== FYVE, RhoGEF and PH domain-containing protein 2 (TCDM_02356) in Trypanosoma cruzi ==

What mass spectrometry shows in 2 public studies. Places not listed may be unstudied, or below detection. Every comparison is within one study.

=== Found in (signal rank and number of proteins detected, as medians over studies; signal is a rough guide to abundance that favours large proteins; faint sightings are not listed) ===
- cultured cells — no. 640 of 3700 (1 study)
- cultured cells (Trypanosoma cruzi with Rattus norvegicus) — no. 2100 of 3100 (1 study)

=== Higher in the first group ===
- Trypanosoma cruzi Sylvio X10 amastigotes purified from infected H9-C2 cardiomyocyte cultures vs Trypanosoma cruzi Sylvio X10 epimastigotes from axenic culture; amastigotes vs epimastigotes: 3.2× (n=4)